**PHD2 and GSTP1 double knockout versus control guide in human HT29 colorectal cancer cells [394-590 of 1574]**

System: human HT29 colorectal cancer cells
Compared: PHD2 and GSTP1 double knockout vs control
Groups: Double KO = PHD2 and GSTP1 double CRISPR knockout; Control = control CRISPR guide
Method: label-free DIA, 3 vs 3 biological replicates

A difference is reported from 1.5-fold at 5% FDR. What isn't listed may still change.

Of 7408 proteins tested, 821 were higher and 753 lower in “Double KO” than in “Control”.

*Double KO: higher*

| gene | name | factor | consistent replicates | q |
| --- | --- | --- | --- | --- |
| ZFP36 | mRNA decay activator protein ZFP36 | 2.3-fold | 3/3 | 0.0007 |
| ICAM5 | Intercellular adhesion molecule 5 | 2.3-fold | 3/3 | 0.0003 |
| AKR1C3 | Aldo-keto reductase family 1 member C3 | 2.3-fold | 3/3 | 3e-05 |
| BCL2L11 | Bcl-2-like protein 11 | 2.3-fold | 3/3 | 0.0002 |
| SRXN1 | Sulfiredoxin-1 | 2.3-fold | 3/3 | 9e-05 |
| AK1 | Adenylate kinase isoenzyme 1 | 2.3-fold | 3/3 | 2e-07 |
| GALNS | N-acetylgalactosamine-6-sulfatase | 2.2-fold | 3/3 | 3e-06 |
| SERPINB1 | Leukocyte elastase inhibitor | 2.2-fold | 3/3 | 2e-07 |
| GLRX | Glutaredoxin-1 | 2.2-fold | 3/3 | 0.003 |
| S100A4 | Protein S100-A4 | 2.2-fold | 3/3 | 9e-06 |
| ALDH3B1 | Aldehyde dehydrogenase family 3 member B1 | 2.2-fold | 3/3 | 5e-05 |
| TK2 | Thymidine kinase 2, mitochondrial | 2.2-fold | 3/3 | 2e-05 |
| MAOB | Amine oxidase [flavin-containing] B | 2.2-fold | 3/3 | 2e-06 |
| RRM2B | Ribonucleoside-diphosphate reductase subunit M2 B | 2.2-fold | 3/3 | 8e-07 |
| PPL | Periplakin | 2.2-fold | 3/3 | 1e-06 |
| SELENOM | Selenoprotein M | 2.2-fold | 3/3 | 1e-05 |
| ERO1B | ERO1-like protein beta | 2.2-fold | 3/3 | 5e-05 |
| LDAF1 | Lipid droplet assembly factor 1 | 2.2-fold | 3/3 | 6e-06 |
| L1RE1 | LINE-1 retrotransposable element ORF1 protein | 2.2-fold | 3/3 | 0.002 |
| CYP4F11 | Cytochrome P450 4F11 | 2.2-fold | 3/3 | 1e-05 |
| ITPKC | Inositol-trisphosphate 3-kinase C | 2.2-fold | 3/3 | 6e-06 |
| SFXN3 | Sideroflexin-3 | 2.2-fold | 3/3 | 7e-07 |
| STOM | Stomatin | 2.2-fold | 3/3 | 2e-06 |
| MROH1 | Maestro heat-like repeat-containing protein family member 1 | 2.2-fold | 3/3 | 3e-05 |
| ERRFI1 | ERBB receptor feedback inhibitor 1 | 2.2-fold | 3/3 | 3e-06 |
| SLC1A4 | Neutral amino acid transporter A | 2.2-fold | 3/3 | 4e-06 |
| PGM1 | Phosphoglucomutase-1 | 2.2-fold | 3/3 | 6e-07 |
| LAMP1 | Lysosome-associated membrane glycoprotein 1 | 2.2-fold | 3/3 | 3e-06 |
| CDH1 | Cadherin-1 | 2.2-fold | 3/3 | 4e-06 |
| APRT | Adenine phosphoribosyltransferase | 2.2-fold | 3/3 | 2e-06 |
| FBXL20 | F-box/LRR-repeat protein 20 | 2.2-fold | 3/3 | 0.0003 |
| GPR39 | G-protein coupled receptor 39 | 2.2-fold | 3/3 | 4e-05 |
| CARD19 | Caspase recruitment domain-containing protein 19 | 2.2-fold | 3/3 | 2e-06 |
| CYB5R1 | NADH-cytochrome b5 reductase 1 | 2.2-fold | 3/3 | 2e-06 |
| SNX24 | Sorting nexin-24 | 2.2-fold | 3/3 | 1e-05 |
| FLNB | Filamin-B | 2.2-fold | 3/3 | 3e-07 |
| TMPPE | Transmembrane protein with metallophosphoesterase domain | 2.2-fold | 3/3 | 0.0001 |
| GCLC | Glutamate--cysteine ligase catalytic subunit | 2.1-fold | 3/3 | 5e-07 |
| NANS | N-acetylneuraminate-9-phosphate synthase | 2.1-fold | 3/3 | 6e-07 |
| ERMP1 | Endoplasmic reticulum metallopeptidase 1 | 2.1-fold | 3/3 | 2e-07 |
| AK3 | GTP:AMP phosphotransferase AK3, mitochondrial | 2.1-fold | 3/3 | 2e-06 |
| SESN2 | Sestrin-2 | 2.1-fold | 3/3 | 7e-05 |
| PVR | Poliovirus receptor | 2.1-fold | 3/3 | 5e-06 |
| ANXA4 | Annexin A4 | 2.1-fold | 3/3 | 1e-06 |
| YPEL5 | Protein yippee-like 5 | 2.1-fold | 3/3 | 0.0001 |
| CAPG | Macrophage-capping protein | 2.1-fold | 3/3 | 3e-06 |
| GALNT12 | Polypeptide N-acetylgalactosaminyltransferase 12 | 2.1-fold | 3/3 | 3e-06 |
| PGLS | 6-phosphogluconolactonase | 2.1-fold | 3/3 | 2e-06 |
| NAPRT | Nicotinate phosphoribosyltransferase | 2.1-fold | 3/3 | 6e-07 |
| SLC27A1 | Long-chain fatty acid transport protein 1 | 2.1-fold | 3/3 | 2e-05 |
| SDSL | Serine dehydratase-like | 2.1-fold | 3/3 | 3e-06 |
| PHYKPL | 5-phosphohydroxy-L-lysine phospho-lyase | 2.1-fold | 3/3 | 0.0002 |
| SEMA7A | Semaphorin-7A | 2.1-fold | 3/3 | 1e-06 |
| ACOT8 | Acyl-coenzyme A thioesterase 8 | 2.1-fold | 3/3 | 1e-05 |
| ERAP1 | Endoplasmic reticulum aminopeptidase 1 | 2.1-fold | 3/3 | 2e-06 |
| AGPAT4 | 1-acyl-sn-glycerol-3-phosphate acyltransferase delta | 2.1-fold | 3/3 | 0.0005 |
| PYGL | Glycogen phosphorylase, liver form | 2.1-fold | 3/3 | 5e-07 |
| PHGDH | D-3-phosphoglycerate dehydrogenase | 2.1-fold | 3/3 | 4e-07 |
| SIAE | Sialate O-acetylesterase | 2.1-fold | 3/3 | 3e-05 |
| PRDX5 | Peroxiredoxin-5, mitochondrial | 2.1-fold | 3/3 | 6e-07 |
| CTSB | Cathepsin B | 2.1-fold | 3/3 | 1e-06 |
| SLC12A4 | Solute carrier family 12 member 4 | 2.1-fold | 3/3 | 1e-05 |
| CRYL1 | Lambda-crystallin homolog | 2.1-fold | 3/3 | 0.0001 |
| L1CAM | Neural cell adhesion molecule L1 | 2.1-fold | 3/3 | 2e-05 |
| OPA3 | Optic atrophy 3 protein | 2.1-fold | 3/3 | 4e-05 |
| PSAT1 | Phosphoserine aminotransferase | 2.1-fold | 3/3 | 8e-07 |
| ACTMAP | Actin maturation protease | 2.1-fold | 3/3 | 5e-05 |
| CCNE1 | G1/S-specific cyclin-E1 | 2.1-fold | 3/3 | 0.003 |
| MMP14 | Matrix metalloproteinase-14 | 2.1-fold | 3/3 | 5e-06 |
| SELENOH | Selenoprotein H | 2.1-fold | 3/3 | 5e-07 |
| PCBD2 | Pterin-4-alpha-carbinolamine dehydratase 2 | 2.1-fold | 3/3 | 4e-06 |
| PPTC7 | Protein phosphatase PTC7 homolog | 2.1-fold | 3/3 | 4e-05 |
| TGM2 | Protein-glutamine gamma-glutamyltransferase 2 | 2.1-fold | 3/3 | 3e-05 |
| DPP7 | Dipeptidyl peptidase 2 | 2.1-fold | 3/3 | 2e-06 |
| FADS3 | Fatty acid desaturase 3 | 2-fold | 3/3 | 0.0001 |
| DMAC2L | ATP synthase subunit s, mitochondrial | 2-fold | 3/3 | 3e-05 |
| DNAJC19 | Mitochondrial import inner membrane translocase subunit TIM14 | 2-fold | 3/3 | 3e-07 |
| FGF2 | Fibroblast growth factor 2 | 2-fold | 3/3 | 0.0003 |
| SELENOF | Selenoprotein F | 2-fold | 3/3 | 2e-06 |
| CCDC90B | Coiled-coil domain-containing protein 90B, mitochondrial | 2-fold | 3/3 | 2e-05 |
| KIAA1217 | Sickle tail protein homolog | 2-fold | 3/3 | 1e-06 |
| GSN | Gelsolin | 2-fold | 3/3 | 0.0002 |
| AHNAK | Neuroblast differentiation-associated protein AHNAK | 2-fold | 3/3 | 4e-07 |
| NAXD | ATP-dependent (S)-NAD(P)H-hydrate dehydratase | 2-fold | 3/3 | 2e-05 |
| INPP1 | Inositol polyphosphate 1-phosphatase | 2-fold | 3/3 | 4e-06 |
| TJP3 | Tight junction protein ZO-3 | 2-fold | 3/3 | 7e-06 |
| LAMP2 | Lysosome-associated membrane glycoprotein 2 | 2-fold | 3/3 | 5e-05 |
| NPC1 | NPC intracellular cholesterol transporter 1 | 2-fold | 3/3 | 2e-06 |
| ALS2CL | ALS2 C-terminal-like protein | 2-fold | 3/3 | 0.0002 |
| SLC67A1 | Solute carrier family 67 member A1 | 2-fold | 3/3 | 5e-05 |
| CDK16 | Cyclin-dependent kinase 16 | 2-fold | 3/3 | 5e-05 |
| KRT19 | Keratin, type I cytoskeletal 19 | 2-fold | 3/3 | 4e-07 |
| CMAS | N-acylneuraminate cytidylyltransferase | 2-fold | 3/3 | 1e-05 |
| TMEM205 | Transmembrane protein 205 | 2-fold | 3/3 | 6e-06 |
| BCAR3 | Breast cancer anti-estrogen resistance protein 3 | 2-fold | 3/3 | 7e-06 |
| RAB4B | Ras-related protein Rab-4B | 2-fold | 3/3 | 2e-05 |
| ADCK5 | Uncharacterized aarF domain-containing protein kinase 5 | 2-fold | 3/3 | 0.002 |
| EML2 | Echinoderm microtubule-associated protein-like 2 | 2-fold | 3/3 | 3e-06 |
| HDHD3 | Haloacid dehalogenase-like hydrolase domain-containing protein 3 | 2-fold | 3/3 | 4e-06 |

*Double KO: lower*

| gene name | description | factor | consistent replicates | q |
| --- | --- | --- | --- | --- |
| MCMBP | Mini-chromosome maintenance complex-binding protein | 2.2-fold | 3/3 | 4e-07 |
| WWP2 | NEDD4-like E3 ubiquitin-protein ligase WWP2 | 2.2-fold | 3/3 | 4e-06 |
| KIF15 | Kinesin-like protein KIF15 | 2.2-fold | 3/3 | 4e-06 |
| DTL | Denticleless protein homolog | 2.2-fold | 3/3 | 2e-05 |
| ZCCHC2 | Zinc finger CCHC domain-containing protein 2 | 2.2-fold | 3/3 | 2e-05 |
| UCK2 | Uridine-cytidine kinase 2 | 2.2-fold | 3/3 | 8e-07 |
| RBM3 | RNA-binding protein 3 | 2.2-fold | 3/3 | 6e-07 |
| NCAPG | Condensin complex subunit 3 | 2.2-fold | 3/3 | 3e-06 |
| HIRIP3 | HIRA-interacting protein 3 | 2.2-fold | 3/3 | 1e-06 |
| CENPF | Centromere protein F | 2.2-fold | 3/3 | 6e-07 |
| KEAP1 | Kelch-like ECH-associated protein 1 | 2.2-fold | 3/3 | 1e-06 |
| PKMYT1 | Membrane-associated tyrosine- and threonine-specific cdc2-inhibitory kinase | 2.2-fold | 3/3 | 1e-05 |
| CDCA5 | Sororin | 2.2-fold | 3/3 | 2e-05 |
| DDX11 | ATP-dependent DNA helicase DDX11 | 2.2-fold | 3/3 | 2e-05 |
| ASF1B | Histone chaperone ASF1B | 2.1-fold | 3/3 | 4e-07 |
| POLE | DNA polymerase epsilon catalytic subunit A | 2.1-fold | 3/3 | 5e-07 |
| JPT1 | Jupiter microtubule associated homolog 1 | 2.1-fold | 3/3 | 0.0002 |
| RFWD3 | E3 ubiquitin-protein ligase RFWD3 | 2.1-fold | 2/2 | 0.0002 |
| KITLG | Kit ligand | 2.1-fold | 3/3 | 2e-06 |
| CDK1 | Cyclin-dependent kinase 1 | 2.1-fold | 3/3 | 2e-06 |
| ZNF462 | Zinc finger protein 462 | 2.1-fold | 3/3 | 9e-05 |
| POC1A | POC1 centriolar protein homolog A | 2.1-fold | 2/2 | 0.003 |
| CLSPN | Claspin | 2.1-fold | 3/3 | 2e-05 |
| POLD1 | DNA polymerase delta catalytic subunit | 2.1-fold | 3/3 | 4e-07 |
| TANK | TRAF family member-associated NF-kappa-B activator | 2.1-fold | 3/3 | 8e-05 |
| TIPIN | TIMELESS-interacting protein | 2.1-fold | 3/3 | 3e-06 |
| KIF14 | Kinesin-like protein KIF14 | 2.1-fold | 3/3 | 1e-06 |
| MMACHC | Cyanocobalamin reductase / alkylcobalamin dealkylase | 2.1-fold | 3/3 | 1e-05 |
| CDC123 | Translation initiation factor eIF2 assembly protein | 2.1-fold | 3/3 | 1e-06 |
| STXBP4 | Syntaxin-binding protein 4 | 2.1-fold | 3/3 | 5e-07 |
| SKA2 | Spindle and kinetochore-associated protein 2 | 2.1-fold | 3/3 | 5e-06 |
| SPDL1 | Protein Spindly | 2.1-fold | 3/3 | 5e-05 |
| PRKAR1B | cAMP-dependent protein kinase type I-beta regulatory subunit | 2.1-fold | 3/3 | 4e-06 |
| UBE2S | Ubiquitin-conjugating enzyme E2 S | 2.1-fold | 3/3 | 5e-07 |
| EHMT1 | Histone-lysine N-methyltransferase EHMT1 | 2.1-fold | 3/3 | 2e-06 |
| NSD2 | Histone-lysine N-methyltransferase NSD2 | 2.1-fold | 3/3 | 2e-05 |
| MARCKSL1 | MARCKS-related protein | 2.1-fold | 3/3 | 7e-05 |
| KANSL3 | KAT8 regulatory NSL complex subunit 3 | 2.1-fold | 3/3 | 5e-05 |
| SLC19A1 | Reduced folate transporter | 2.1-fold | 3/3 | 2e-05 |
| MSH2 | DNA mismatch repair protein Msh2 | 2.1-fold | 3/3 | 1e-06 |
| MVK | Mevalonate kinase | 2.1-fold | 3/3 | 2e-06 |
| MLKL | Mixed lineage kinase domain-like protein | 2.1-fold | 3/3 | 1e-05 |
| KIF5C | Kinesin heavy chain isoform 5C | 2.1-fold | 3/3 | 0.0002 |
| RNF138 | E3 ubiquitin-protein ligase RNF138 | 2-fold | 3/3 | 6e-06 |
| TRAFD1 | TRAF-type zinc finger domain-containing protein 1 | 2-fold | 3/3 | 7e-05 |
| USP22 | Ubiquitin carboxyl-terminal hydrolase 22 | 2-fold | 3/3 | 8e-06 |
| TK1 | Thymidine kinase, cytosolic | 2-fold | 3/3 | 1e-06 |
| GSTCD | Glutathione S-transferase C-terminal domain-containing protein | 2-fold | 3/3 | 5e-05 |
| ZNF250 | Zinc finger protein 250 | 2-fold | 2/2 | 0.007 |
| MPV17L2 | Mpv17-like protein 2 | 2-fold | 3/3 | 6e-06 |
| TCF3 | Transcription factor E2-alpha | 2-fold | 3/3 | 1e-05 |
| AP5B1 | AP-5 complex subunit beta-1 | 2-fold | 2/2 | 0.001 |
| FIGNL1 | Fidgetin-like protein 1 | 2-fold | 3/3 | 9e-06 |
| ITPRID2 | Protein ITPRID2 | 2-fold | 3/3 | 2e-06 |
| GABARAPL2 | Gamma-aminobutyric acid receptor-associated protein-like 2 | 2-fold | 3/3 | 5e-06 |
| MTRR | Methionine synthase reductase | 2-fold | 3/3 | 6e-05 |
| DSCC1 | Sister chromatid cohesion protein DCC1 | 2-fold | 3/3 | 1e-06 |
| STMN1 | Stathmin | 2-fold | 3/3 | 2e-06 |
| BAZ1B | Tyrosine-protein kinase BAZ1B | 2-fold | 3/3 | 9e-07 |
| CLUH | Clustered mitochondria protein homolog | 2-fold | 3/3 | 4e-07 |
| ASB3 | Ankyrin repeat and SOCS box protein 3 | 2-fold | 3/3 | 8e-05 |
| DENND5B | DENN domain-containing protein 5B | 2-fold | 2/2 | 0.0003 |
| HASPIN | Serine/threonine-protein kinase haspin | 2-fold | 3/3 | 0.0002 |
| DHFR | Dihydrofolate reductase | 2-fold | 3/3 | 3e-06 |
| MAP3K6 | Mitogen-activated protein kinase kinase kinase 6 | 2-fold | 3/3 | 0.0009 |
| BORA | Protein aurora borealis | 2-fold | 3/3 | 0.0006 |
| PLEKHG6 | Pleckstrin homology domain-containing family G member 6 | 2-fold | 2/2 | 0.002 |
| CIP2A | Protein CIP2A | 2-fold | 3/3 | 1e-06 |
| MAP1A | Microtubule-associated protein 1A | 2-fold | 3/3 | 8e-06 |
| GINS2 | DNA replication complex GINS protein PSF2 | 2-fold | 3/3 | 1e-05 |
| NUDT1 | Oxidized purine nucleoside triphosphate hydrolase | 2-fold | 3/3 | 3e-06 |
| WDHD1 | WD repeat and HMG-box DNA-binding protein 1 | 2-fold | 3/3 | 1e-06 |
| ANKRD52 | Serine/threonine-protein phosphatase 6 regulatory ankyrin repeat subunit C | 2-fold | 3/3 | 5e-05 |
| CDC7 | Cell division cycle 7-related protein kinase | 2-fold | 3/3 | 4e-05 |
| RRM2 | Ribonucleoside-diphosphate reductase subunit M2 | 2-fold | 3/3 | 1e-06 |
| FDPS | Farnesyl pyrophosphate synthase | 2-fold | 3/3 | 5e-07 |
| TTF2 | Transcription termination factor 2 | 2-fold | 3/3 | 2e-06 |
| PRC1 | Protein regulator of cytokinesis 1 | 2-fold | 3/3 | 6e-06 |
| BLM | RecQ-like DNA helicase BLM | 2-fold | 3/3 | 6e-05 |
| FBXL6 | F-box/LRR-repeat protein 6 | 2-fold | 3/3 | 5e-06 |
| PDLIM5 | PDZ and LIM domain protein 5 | 2-fold | 3/3 | 1e-06 |
| WRAP73 | WD repeat-containing protein WRAP73 | 2-fold | 3/3 | 0.0004 |
| POLD3 | DNA polymerase delta subunit 3 | 2-fold | 3/3 | 2e-05 |
| KIF20B | Kinesin-like protein KIF20B | 2-fold | 3/3 | 9e-05 |
| CEP95 | Centrosomal protein of 95 kDa | 1.9-fold | 3/3 | 0.0009 |
| DPYSL5 | Dihydropyrimidinase-related protein 5 | 1.9-fold | 3/3 | 2e-05 |
| DNA2 | DNA replication ATP-dependent helicase/nuclease DNA2 | 1.9-fold | 3/3 | 0.002 |
| CTNNAL1 | Alpha-catulin | 1.9-fold | 3/3 | 0.0001 |
| CEP78 | Centrosomal protein of 78 kDa | 1.9-fold | 3/3 | 8e-06 |
| ARF1 | ADP-ribosylation factor 1 | 1.9-fold | 3/3 | 1e-05 |
| CIZ1 | Cip1-interacting zinc finger protein | 1.9-fold | 3/3 | 5e-05 |
| UBE2C | Ubiquitin-conjugating enzyme E2 C | 1.9-fold | 3/3 | 0.0004 |
| NR2F1 | COUP transcription factor 1 | 1.9-fold | 3/3 | 6e-05 |
| KDM2A | Lysine-specific demethylase 2A | 1.9-fold | 3/3 | 7e-06 |
| CASP2 | Caspase-2 | 1.9-fold | 3/3 | 9e-06 |
| BTRC | F-box/WD repeat-containing protein 1A | 1.9-fold | 3/3 | 0.0001 |
| TAOK2 | Serine/threonine-protein kinase TAO2 | 1.9-fold | 3/3 | 5e-06 |
| ORC6 | Origin recognition complex subunit 6 | 1.9-fold | 3/3 | 4e-05 |